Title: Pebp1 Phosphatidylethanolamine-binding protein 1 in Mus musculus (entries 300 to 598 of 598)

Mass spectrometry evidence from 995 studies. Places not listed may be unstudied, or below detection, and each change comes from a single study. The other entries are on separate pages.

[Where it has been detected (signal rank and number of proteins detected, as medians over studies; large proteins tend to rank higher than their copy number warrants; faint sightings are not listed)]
- tenocytes	rank 760 of 6200 (1 study)
- blood plasma (Mus musculus with Candida albicans)	rank 210 of 450 (1 study)
- urine	rank 240 of 610 (5 studies, 230 to 280)
- immortalized macrophages	rank 590 of 3400 (2 studies, 470 to 710)
- blood myeloid cells	rank 780 of 6000 (1 study)
- induced regulatory T cells	rank 620 of 3800 (1 study)
- mesangial cells	rank 620 of 3500 (1 study)
- bone marrow-derived dendritic cells	rank 560 of 2900 (2 studies, 440 to 700)
- hepatocellular carcinoma tumor	rank 350 of 1100 (1 study)
- alveolar type 2 cells	rank 650 of 3700 (1 study)
- NSC-34 cells	rank 850 of 6300 (1 study)
- reticulocytes	rank 480 of 2000 (1 study)
- activated splenocytes	rank 770 of 5000 (1 study)
- humerus	rank 170 of 240 (1 study)
- TtT/GF cells	rank 490 of 2000 (1 study)
- cone photoreceptors	rank 370 of 1100 (1 study)
- ascites	rank 430 of 1500 (2 studies, 420 to 440)
- trachea	rank 410 of 1300 (1 study)
- B cells	rank 900 of 6000 (3 studies, 240 to 2100)
- colon enterocytes	rank 450 of 1500 (1 study)
- bronchoalveolar lavage fluid	rank 380 of 1100 (3 studies, 77 to 440)
- Th2 cells	rank 1000 of 7200 (2 studies, 850 to 1200)
- small intestine epithelium	rank 790 of 4200 (2 studies, 750 to 830)
- left atrium	rank 880 of 5300 (2 studies, 240 to 1500)
- lymph node fibroblastic reticular cells	rank 640 of 2800 (1 study)
- glomerular endothelial cells	rank 770 of 4000 (1 study)
- ileum	rank 490 of 1600 (3 studies, 120 to 950)
- spinal cord macrophages	rank 1200 of 8400 (1 study)
- periodontal ligament	rank 280 of 500 (1 study)
- efferent mesenteric lymph	rank 240 of 350 (1 study)
- forebrain excitatory neurons	rank 890 of 4700 (1 study)
- right atrium	rank 970 of 5500 (2 studies, 260 to 1700)
- KPK cells	rank 790 of 3700 (1 study)
- middle cerebral artery	rank 430 of 1100 (1 study)
- muscle satellite cells	rank 680 of 2700 (1 study)
- bone marrow-derived dendritic cells (Mus musculus with Murine coronavirus)	rank 660 of 2600 (1 study)
- blood plasma	rank 400 of 840 (7 studies, 170 to 640)
- Hoxb8-FL cells	rank 700 of 2600 (1 study)
- cerebral microvessels	rank 660 of 2300 (1 study)
- synovial fluid	rank 610 of 2000 (1 study)
- cortical thymic epithelial cells	rank 750 of 2900 (1 study)
- lung tumor	rank 1000 of 5500 (1 study)
- cecal contents (microbial community with Mus musculus)	rank 600 of 1800 (1 study)
- lymph node T cells	rank 1200 of 7000 (1 study)
- ileum (Mus musculus with Schistosoma mansoni)	rank 480 of 1100 (1 study)
- pulmonary artery smooth muscle cells	rank 720 of 2200 (1 study)
- MH22a cells	rank 1200 of 6300 (1 study)
- liver endothelial cells	rank 1000 of 4100 (1 study)
- B16-F10 cells	rank 1400 of 7400 (1 study)
- T-cell blasts	rank 1100 of 4100 (1 study)
- superior mesenteric artery	rank 850 of 2400 (1 study)
- lung endothelial cells	rank 520 of 900 (1 study)
- feces (microbial community with Mus musculus)	rank 480 of 750 (1 study)
- skeletal muscle endothelial cells	rank 500 of 810 (1 study)
- dentate gyrus	rank 1100 of 3800 (2 studies, 58 to 2200)
- B16 cells	rank 1400 of 5600 (1 study)
- intestinal crypts	rank 1100 of 3800 (2 studies, 410 to 1900)
- LLC cells	rank 1400 of 5500 (1 study)
- monocytic MDSCs	rank 810 of 1900 (1 study)
- bone marrow neutrophils	rank 1200 of 4000 (3 studies, 280 to 1200)
- skeletal muscle fibers	rank 780 of 1700 (2 studies, 500 to 1100)
- CLU177 cells	rank 1200 of 4100 (1 study)
- ML-1 cells	rank 1600 of 7000 (1 study)
- colon epithelial cells	rank 1400 of 4700 (5 studies, 87 to 1800)
- N9 microglia	rank 1600 of 6300 (1 study)
- dorsal root ganglion macrophages	rank 910 of 1900 (1 study)
- mammary xenograft tumor (Homo sapiens with Mus musculus)	rank 2000 of 8100 (1 study)
- colon epithelium (Mus musculus with Citrobacter rodentium)	rank 1800 of 6300 (1 study)
- colon (Mus musculus with Citrobacter rodentium)	rank 1600 of 4700 (1 study)
- gastric epithelial cells	rank 1600 of 4400 (1 study)
- blood basophils	rank 1500 of 3700 (1 study)
- liver-recruited macrophages	rank 1700 of 4600 (1 study)
- Pfa1 embryonic fibroblasts	rank 1100 of 1900 (1 study)
- KP-1 cells	rank 1700 of 3600 (1 study)
- Th17 cells	rank 2100 of 4600 (2 studies, 180 to 4000)
- activated CD4+ T cells	rank 2300 of 4600 (2 studies, 2300 to 2400)

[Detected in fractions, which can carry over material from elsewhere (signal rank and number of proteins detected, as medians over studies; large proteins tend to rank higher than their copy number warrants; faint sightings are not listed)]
- cortical neuron soma, soma	rank 20 of 5800 (1 study)
- cortical neuron neurites, neurites	rank 18 of 4500 (1 study)
- brain, peptide fraction (molecular weight cut-off filtrate)	rank 7 of 630 (1 study)
- hippocampus, cytosol	rank 39 of 7800 (1 study)
- cerebral cortex, cytosol	rank 43 of 8200 (1 study)
- hippocampus, soluble fraction	rank 23 of 1500 (1 study)
- dental epithelium, nucleus	rank 30 of 2000 (1 study)
- cortical cultures, culture medium	rank 44 of 2500 (1 study)
- cortical cultures, culture medium (Mus musculus with Human alphaherpesvirus 1)	rank 46 of 2600 (1 study)
- MIN6 cells, culture medium	rank 31 of 1100 (1 study)
- kidney, nuclear extract	rank 100 of 7200 (1 study)
- cancer-associated fibroblasts, culture medium	rank 73 of 3400 (1 study)
- fibroblasts, culture medium	rank 55 of 1900 (2 studies, 14 to 96)
- retina photoreceptor segments, photoreceptor segments	rank 75 of 3000 (1 study)
- embryonic fibroblasts, culture medium	rank 66 of 2300 (2 studies, 61 to 70)
- frontal cortex, synaptosomes	rank 83 of 3000 (1 study)
- retina outer nuclear layer, outer nuclear layer	rank 87 of 3200 (1 study)
- Tm1 cells, culture medium	rank 50 of 940 (1 study)
- brain microvessels, microvascular fragments	rank 160 of 9100 (1 study)
- Melan-a cells, culture medium	rank 49 of 850 (1 study)
- gonadal white adipocytes, culture medium	rank 140 of 6900 (1 study)
- cortical neurons, axons	rank 59 of 1100 (1 study)
- astrocytes, culture medium	rank 110 of 3400 (1 study)
- lung, nuclear extract	rank 160 of 7400 (1 study)
- embryonic stem cells, cytosol	rank 110 of 3300 (1 study)
- mesothelial cells, cytosol	rank 130 of 4200 (1 study)
- inferior colliculus, synaptosome-enriched P2 fraction	rank 140 of 4700 (1 study)
- primary neurons, culture medium	rank 44 of 470 (1 study)
- skeletal muscle, soluble fraction	rank 120 of 3100 (1 study)
- striatum, extracellular vesicles	rank 62 of 790 (1 study)
- bone marrow, cytoplasm	rank 190 of 7300 (1 study)
- small intestinal epithelial cells, cytosol	rank 160 of 4900 (1 study)
- 9091 pancreatic cancer cells, culture medium	rank 120 of 2700 (1 study)
- pancreatic cancer cells, culture medium	rank 120 of 2800 (1 study)
- striatum, synaptosomes	rank 220 of 7800 (1 study)
- bone marrow neutrophils, neutrophil extracellular traps	rank 170 of 4600 (1 study)
- stem cells, chromatin	rank 170 of 4300 (1 study)
- embryonic fibroblasts, cytoplasm	rank 120 of 2000 (1 study)
- brain, membranes	rank 180 of 3400 (3 studies, 42 to 1200)
- synaptosomes	rank 150 of 2300 (2 studies, 140 to 160)
- brain, extracellular vesicles	rank 130 of 1700 (4 studies, 46 to 600)
- brain, synaptoneurosomes	rank 210 of 4300 (1 study)
- 8661 pancreatic cancer cells, culture medium	rank 170 of 2600 (1 study)
- C2C12 cells, cytoplasm	rank 290 of 6900 (1 study)
- primary hepatocytes, culture medium	rank 190 of 2900 (1 study)
- bone marrow neutrophils, neutrophil extracellular traps (Mus musculus with SFTS virus)	rank 230 of 4200 (1 study)
- reprogrammed hepatocytes, culture medium	rank 140 of 1700 (1 study)
- bone marrow-derived macrophages, culture medium	rank 120 of 1200 (1 study)
- brain and spinal cord, myelin	rank 240 of 4400 (1 study)
- brain endothelial cells, culture medium	rank 160 of 2000 (1 study)
- striatum synaptosomes, synaptosomes	rank 190 of 2500 (1 study)
- triceps brachii muscle, soluble fraction	rank 100 of 720 (1 study)
- brain, synaptic vesicles	rank 220 of 3100 (1 study)
- Neuro-2a cells, soluble fraction	rank 140 of 1300 (1 study)
- brain, mitochondria	rank 200 of 2400 (3 studies, 160 to 360)
- iKras PDAC cells, OOPS organic phase	rank 210 of 2600 (1 study)
- cerebellar neurons, axons	rank 140 of 1100 (1 study)
- hippocampus, P2 membrane fraction	rank 230 of 2900 (1 study)
- cerebellum, synaptic membranes	rank 230 of 3000 (1 study)
- liver, nuclear extract	rank 350 of 6500 (1 study)
- liver, cytoplasm	rank 350 of 6600 (1 study)
- hepatic stellate cells, cytosol	rank 240 of 3100 (1 study)
- liver, membranes	rank 260 of 3500 (1 study)
- early differentiated embryonic stem cells, chromatin	rank 290 of 4200 (1 study)
- sciatic nerve, myelin	rank 140 of 1000 (1 study)
- cytotoxic T cells, culture medium	rank 140 of 1000 (1 study)
- dermal fibroblasts, culture medium	rank 170 of 1200 (2 studies, 120 to 210)
- MC38 cells, culture medium	rank 220 of 1800 (1 study)
- blood serum, VLDL	rank 160 of 960 (1 study)
- hepatocytes, culture medium	rank 190 of 1400 (1 study)
- E0771 LM2 cells, plasma membrane	rank 300 of 3300 (1 study)
- 4T1 cells, extracellular vesicles	rank 180 of 1100 (1 study)
- gastrocnemius muscle, soluble fraction	rank 350 of 4300 (1 study)
- cerebral cortex, synaptoneurosomes	rank 400 of 5500 (2 studies, 250 to 540)
- 3T3-J2 fibroblasts, culture medium	rank 180 of 1100 (1 study)
- iKras PDAC cells, RNA-bound proteins (OOPS interface)	rank 280 of 2600 (1 study)
- skeletal muscle, cytosol	rank 220 of 1500 (1 study)
- cortical neurons, membranes	rank 270 of 2100 (1 study)
- striatum, synaptic mitochondria	rank 200 of 1000 (1 study)
- epiblast stem cells, chromatin	rank 400 of 4000 (1 study)
- cerebral cortex, synaptosomes	rank 530 of 6400 (2 studies, 88 to 970)
- bone marrow c-Kit+ cells, culture medium	rank 220 of 1000 (1 study)
- hippocampus, synaptosomes	rank 420 of 3900 (6 studies, 110 to 940)
- heart, membranes	rank 420 of 3800 (2 studies, 350 to 500)
- induced regulatory T cells, cell surface	rank 340 of 2400 (1 study)
- Melan-A cells, extracellular vesicles	rank 210 of 830 (1 study)
- RAW264.7 cells, extracellular vesicles	rank 220 of 930 (1 study)
- testis, 80S ribosomes	rank 280 of 1400 (1 study)
- Renca cells, extracellular vesicles	rank 220 of 840 (1 study)
- lung, soluble fraction	rank 330 of 1900 (1 study)
- prefrontal cortex, synaptic membranes	rank 430 of 3100 (1 study)
- primary myoblasts, cytoplasm	rank 480 of 3800 (1 study)
- skeletal muscle, myofibrillar fraction	rank 260 of 1100 (1 study)
- MH-S cells, extracellular vesicles	rank 550 of 4300 (1 study)
- liver, post-nuclear supernatant	rank 520 of 3800 (1 study)
- embryonic stem cells, chromatin	rank 500 of 3400 (4 studies, 430 to 1100)
- lung, insoluble fraction	rank 390 of 2000 (1 study)
- spinal cord, insoluble fraction	rank 540 of 3800 (1 study)
- C2C12 myotubes, culture medium	rank 310 of 1200 (1 study)
- dermal microvascular endothelial cells, extracellular vesicles	rank 510 of 3300 (1 study)
- hippocampus, FACS-sorted mossy fiber synaptosomes	rank 450 of 2400 (1 study)
- mesothelial cells, membranes	rank 710 of 6000 (1 study)
- bone marrow, membranes	rank 860 of 8500 (1 study)
- striatum, synaptic membranes	rank 490 of 2700 (2 studies, 310 to 660)
- embryonic fibroblasts, membranes	rank 590 of 3700 (1 study)
- heart, mitochondria	rank 450 of 2100 (2 studies, 190 to 700)
- cultured cancer cell lines, extracellular vesicles	rank 370 of 1400 (1 study)
- hippocampus, synaptic membranes	rank 540 of 2900 (1 study)
- pancreas, soluble fraction	rank 650 of 4000 (1 study)
- cerebral cortex, synaptic fraction	rank 480 of 1700 (1 study)
- brain endothelial cells, extracellular vesicles	rank 870 of 4900 (1 study)
- retina, membranes	rank 820 of 4200 (1 study)
- embryonic stem cells, nuclear extract	rank 780 of 2700 (1 study)
- embryonic stem cells, nucleus	rank 1100 of 5400 (2 studies, 240 to 2000)
- small intestinal epithelial cells, membranes	rank 1700 of 6400 (1 study)

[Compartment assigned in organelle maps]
- cytosol	E14TG2a cells, RAW264.7 cells
- cytoplasm	liver

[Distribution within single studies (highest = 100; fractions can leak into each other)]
- metaphase II oocytes 100, 1-cell embryo 96, 4-cell embryo 92, 2-cell embryo 85, down to blastocyst 28
- left ventricle 100, right ventricle 72, right atrium 39, left atrium 39
- thymus 100, spleen 86, kidney 54, lung 27
- MII oocytes 100, late 2-cell embryo 95, 4-cell embryo 93, 8-cell embryo 86, down to blastocyst 34
- brain 100, kidney 74, liver 52
- skeletal muscle 100, heart 99, brain 64, kidney 45, down to spleen 4
- sciatic nerve 100, dorsal spinal cord 65, dorsal root ganglion 48, paw skin 28
- fractions of neural stem cells: cytosol 100, whole 52, nucleus 3
- rod photoreceptors 100, cone photoreceptors 40, retina 8

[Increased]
- low-quality vs standard-quality feeder layer, medium at 6 h — conditioned medium of lethally irradiated mouse 3T3-J2 fibroblast feeder cells — 1.6x (n=3)
- trametinib plus nintedanib (3 days) vs untreated — secreted proteins in concentrated culture supernatant of mouse 9091 pancreatic cancer cells — 2.1x (n=3)
- trametinib plus nintedanib (7 days) vs untreated — secreted proteins in concentrated culture supernatant of mouse 9091 pancreatic cancer cells — 2.2x (n=3)
- day 17 vs day 15 — amniotic fluid of mouse fetuses — 2.9x (n=3)
- 5 days after Trypanosoma brucei brucei infection vs before infection, in control Black mice — blood plasma of C57BL/6 (Black) mice — 3.5x (n=4)
- 5 days after Trypanosoma brucei brucei infection vs before infection, in haptoglobin-knockout mice — blood plasma of haptoglobin-knockout mice — 2.3x (n=4)
- 4 weeks vs 1 week of age — brain of C57BL/6J mice — 1.7x (n=9)
- 12 weeks high-fat diet vs chow diet, in wild type — brown adipose tissue of mice — 1.5x (n=4)
- 18 months vs 3 months of age, A30P transgenic — cerebrospinal fluid of mice — 2.4x (n=6)
- postnatal day 1 vs embryonic day 15.5, wild type — whole lenses of postnatal day 1 C57BL/6J mice vs whole lenses of embryonic day 15.5 C57BL/6J mice — 1.6x (n=3)
- postnatal day 30 vs postnatal day 1, wild type — whole lenses of postnatal day 30 C57BL/6J mice vs whole lenses of postnatal day 1 C57BL/6J mice — 1.4x (n=3)
- 4 weeks vs 1 week of age — liver of C57BL/6J mice — 1.6x (n=10)
- lorlatinib vs DMSO — mouse lung tumor-derived cells expressing Eml4-Alk variant 1 — 2x (n=4)
- lorlatinib vs DMSO — mouse lung tumor-derived cells expressing Eml4-Alk variant 3 — 1.8x (n=4)
- IL-4 vs untreated — cultured primary mouse mast cells — 2.1x (n=4)
- IgE and IL-4 vs untreated — cultured primary mouse mast cells — 2.6x (n=4)
- IL-4 and IL-33 vs untreated — cultured primary mouse mast cells — 2x (n=4)
- IgE, IL-4 and IL-33 vs untreated — cultured primary mouse mast cells — 1.9x (n=4)
- lean-mouse adipocyte EVs (SEC) vs vehicle — SILAC heavy-labelled mouse MIN6 insulinoma cells — 1.8x (n=4)
- lean-mouse adipocyte EVs (ultracentrifugation) vs vehicle — SILAC heavy-labelled mouse MIN6 insulinoma cells — 1.8x (n=4)
- obese-mouse adipocyte EVs (ultracentrifugation) vs vehicle — SILAC heavy-labelled mouse MIN6 insulinoma cells — 2.4x (n=4)
- postnatal day 5 vs day 2 — oocytes isolated from mouse ovaries — 2.3x (n=6)
- postnatal day 15 vs day 10 — oocytes isolated from mouse ovaries — 2.2x (n=6)
- 14-week-old vs 4-week-old females — sciatic nerve of C57BL/6J mice — 1.6x (n=3)
- smooth muscle-specific LRP1 knockout vs wild type — superior mesenteric artery of 14-week-old mice — 2.4x (n=4)

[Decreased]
- angiotensin II infusion vs saline — aorta segments of adult male Apoe-/- mice — 2.7x (n=48)
- anti-CD40 + IL-4 (40 h) vs naive — B cells purified from lymph nodes of adult C57BL/6 mice — 1.6x (n=3)
- blastocyst vs full-grown oocyte — blastocysts from C57BL/6J female x PWK/PhJ male mice, cultured in vitro from 8-cell embryos vs full-grown oocytes of C57BL/6J female mice — 4.8x (n=2)
- LPS (48 h) vs unchallenged, wild type mice — bronchoalveolar lavage fluid of mice — 3.2x
- LPS (48 h) vs unchallenged, mannose receptor knockout mice — bronchoalveolar lavage fluid of mice — 4x
- CD3/CD28 activation for 24 h vs non-stimulated, empty vector — primary CD4+ T cells from mice transduced with an empty vector — 1.6x (n=4)
- CD3/CD28 activation for 48 h vs non-stimulated, empty vector — primary CD4+ T cells from mice transduced with an empty vector — 2.1x (n=4)
- CD3/CD28 stimulation for 48 h vs not stimulated, Foxk1 knockout — CD8+ T cells from wild-type mice — 2.3x (n=4)
- wild-type C. rodentium-attached cells (6 dpi) vs uninfected — EpCAM+ colonic epithelial cells sorted from distal colon of C57BL/6 mice — 3.5x (n=3)
- CRM12 C. rodentium-attached cells (6 dpi) vs uninfected — EpCAM+ colonic epithelial cells sorted from distal colon of C57BL/6 mice — 2.7x (n=3)
- C. rodentium-attached vs non-attached cells, wild-type infection at 6 dpi — EpCAM+ colonic epithelial cells sorted from distal colon of C57BL/6 mice — 1.8x (n=3)
- C. rodentium-attached vs non-attached cells, CRM12 infection at 6 dpi — EpCAM+ colonic epithelial cells sorted from distal colon of C57BL/6 mice — 1.6x (n=3)
- CYLD-deficient vs wild-type, day 3 of reprogramming — mouse embryonic fibroblasts and early iPSC colonies during reprogramming with Yamanaka factors — 2.4x (n=3)
- CYLD-deficient vs wild-type, day 4 of reprogramming — mouse embryonic fibroblasts and early iPSC colonies during reprogramming with Yamanaka factors — 2.9x (n=3)
- 2iL to serum/LIF for 1 day vs 2iL — mouse E14Tg2a embryonic stem cells — 1.5x (n=3)
- day 4 neutrophils vs day 0 progenitors, control cells — neutrophils differentiated from mouse Hoxb8 cells for 4 days vs mouse Hoxb8 cell-derived progenitors, before differentiation — 1.8x (n=3)
- wild-type Citrobacter rodentium infection vs uninfected — intestinal epithelial cells isolated from the colon of mice — 1.4x (n=2)
- unilateral ureteral obstruction vs sham operation — kidney of adult mice — 1.8x (n=5)
- K6W-Ub transgenic vs wild type, at postnatal day 1 — whole lenses of postnatal day 1 C57BL/6J mice — 1.3x (n=3)
- DEN-induced tumor vs saline-treated liver — mitochondria isolated from liver of adult C3H/HeJ mice — 3.3x (n=8)
- DEN-induced tumor vs nontumor tissue of DEN-treated mice — mitochondria isolated from liver of adult C3H/HeJ mice — 2.1x (n=9)
- Apc/Smad4 intestinal cancer cachexia vs wild-type littermates, females — liver of C57BL/6N-background mice — 1.3x (n=2)
- Apc/Smad4 intestinal cancer cachexia vs wild-type littermates, males — liver of C57BL/6N-background mice — 1.5x (n=2)
- SEKI melanoma xenograft cachexia vs tumour-free controls, females — liver of BALB/c nude mice — 1.3x (n=2)
- CCl4 vs olive oil control — liver of male C57BL/6 mice — 1.3x (n=3)
- osmotic stress (sucrose 450 mosm/L, 24 h) vs control medium, both mock transfected — mouse embryonic fibroblast (MEF) cells — 2.1x (n=5)
- osmotic stress (sucrose 450 mosm/L, 24 h) vs control medium, both Bpgm knockdown — mouse embryonic fibroblast (MEF) cells — 1.8x (n=5)
- metaphase I vs germinal vesicle stage — fully grown oocytes of adult mice — 2x (n=2)
- zygotene vs leptotene spermatocytes — sorted male germ cells from mouse testis — 1.8x (n=3)
- activated (CD11a-positive) vs control (CD11a-negative) CD4+ T cells, in wild-type mice — flow-sorted splenic CD4+ T cells from Plasmodium chabaudi-infected mice at day 6 of infection — 1.8x (n=3)
- activated (CD11a-positive) vs control (CD11a-negative) CD4+ T cells, in P2rx7 knockout mice — flow-sorted splenic CD4+ T cells from Plasmodium chabaudi-infected mice at day 6 of infection — 2.1x (n=3)
- human aromatase overexpression (AROM+) vs wild type — testis of 11-month-old male mice — 1.8x (n=3)

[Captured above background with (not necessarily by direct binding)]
- Aldh1l1-TurboID astrocyte pull-down vs no-TurboID control pull-down — streptavidin pull-downs from cortex of adult mice — 13x (n=5)
- Camk2a-TurboID neuron pull-down vs no-TurboID control pull-down — streptavidin pull-downs from cortex of adult mice — 38x (n=3)
- anti-ARID1A pull-down vs IgG control pull-down — immunoprecipitates from mouse embryonic stem cells — 5x (n=2)
- wild-type Morc3-3xFLAG rescue pull-down vs untagged control pull-down — anti-FLAG pull-downs from crosslinked chromatin of mouse embryonic stem cells — quantified only in Morc3 wt rescue (n=3)
- TMEM192-3xHA anti-HA LysoIP vs untagged background, cells without human APOE — anti-HA lysosome immunoprecipitates from mouse Neuro-2a neuroblastoma cells — 8.1x (n=3)
- TMEM192-3xHA anti-HA LysoIP vs untagged background, cells expressing human APOE3 — anti-HA lysosome immunoprecipitates from mouse Neuro-2a neuroblastoma cells — 17x (n=3)
- TMEM192-3xHA anti-HA LysoIP vs untagged background, cells expressing human APOE4 — anti-HA lysosome immunoprecipitates from mouse Neuro-2a neuroblastoma cells — 12x (n=3)

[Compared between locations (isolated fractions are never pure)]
- MoVes vs small EVs — extracellular vesicles from mouse 4T1 breast cancer cells — 2x higher (n=3)
- MDVs vs parental mitochondria, PINK1 wild-type — Mus musculus brain — 4.1x lower (n=3)
- MDVs vs parental mitochondria, PINK1 knockout — Mus musculus brain — 3.8x lower (n=3)
- pericentric heterochromatin vs whole nuclei, brain — Mus musculus brain — quantified only in brain nuclei (n=3)
- brain capillary fraction vs whole brain lysate — Mus musculus — 7.4x lower (n=4)
- isolated brain endothelial cells vs full brain tissue — Mus musculus — 3.2x lower (n=4)
- cerebellum vs hippocampus, males — Mus musculus synaptic membranes — 2x higher (n=4)
- GFP-positive interneurons vs GFP-negative cells, both from sham mice — Mus musculus — 2.8x higher (n=6)
- kidney vs brain — Mus musculus — 1.4x lower (n=2)
- kidney vs liver, ZT4 — Mus musculus nuclear extract — 2.8x higher (n=3)
- kidney vs liver, ZT7 — Mus musculus nuclear extract — 6.1x higher (n=3)
- left atrium vs left ventricle — heart tissue of mice — 2.3x lower (n=3)
- liver vs brain — Mus musculus — 1.7x lower (n=2)
- liver vs brain — Mus musculus — 2x lower (n=2)
- lung vs kidney — Mus musculus — 1.8x lower (n=3)
- lung vs liver — Mus musculus membranes — 8x lower (n=3)
- lung vs liver, ZT7 — Mus musculus nuclear extract — 7.6x higher (n=3)
- nucleus vs whole cell input — mouse neural stem cells — 17x lower (n=4)
- nucleus vs cytosol — mouse neural stem cells — 35x lower (n=4)
- sorted mast cells vs total peritoneal exudate cells — Mus musculus — 2.3x higher (n=6)
- pDC vs cDC2 — Mus musculus — 8x higher (n=4)
- right atrium vs right ventricle — heart tissue of mice — 1.8x lower (n=3)
- epithelial cell-enriched fraction vs whole jejunum tissue — Mus musculus — 2.3x lower (n=9)
- exosomes vs parental cell lysate — Mus musculus T-cell blasts — 2x lower (n=3)
- tendon vs central muscle — soleus muscle of mice, dissected into parts — 2.3x lower (n=4)

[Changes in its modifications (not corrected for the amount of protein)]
- S113 phosphorylation (P70296): TNF vs untreated, both insulin-stimulated — mouse 3T3-L1 adipocytes differentiated in culture — 1.8x higher (n=4)
- S185 phosphorylation (P70296): cisplatin (5 µM, 4 h) vs untreated — mouse embryonic stem cells grown in SILAC medium — 1.6x higher (n=6)
- S185 phosphorylation (P70296): high KCl (56 mM, 5 min) vs low KCl (5.6 mM, 5 min) — cultured hippocampal neurons from mouse embryos (DIV21) — 1.5x higher (n=4)
- S185 phosphorylation (P70296): 32 °C vs 37 °C, both in 350 mOsm/l medium — quiescent primary lung fibroblasts from mice, grown to confluence in culture — 1.9x lower (n=2)
- S52 phosphorylation (P70296): 450 mOsm/l medium vs 350 mOsm/l control, both at 37 °C — quiescent primary lung fibroblasts from mice, grown to confluence in culture — 1.6x higher (n=2)
- S52 phosphorylation (P70296): 32 °C vs 37 °C, both in 350 mOsm/l medium — quiescent primary lung fibroblasts from mice, grown to confluence in culture — 2.1x lower (n=2)
- S52 phosphorylation (P70296): Fgfr2 lacking exon 18 overexpression vs GFP — mouse NMuMG mammary epithelial cells stably expressing the indicated construct — 2.2x lower (n=4)
- S52 phosphorylation (P70296): Fgfr2 lacking exon 18 vs full-length Fgfr2 — mouse NMuMG mammary epithelial cells stably expressing the indicated construct — 1.7x lower (n=4)